## Large ribosomal subunit protein eL24 (RPL24), Felis catus

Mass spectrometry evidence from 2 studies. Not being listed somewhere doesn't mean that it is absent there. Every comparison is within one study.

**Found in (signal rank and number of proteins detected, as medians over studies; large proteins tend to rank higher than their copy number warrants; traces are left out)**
  oocytes — rank 650 of 3200 (1 study)
  renal medulla — rank 1100 of 2400 (1 study)
  renal cortex — rank 1400 of 2600 (1 study)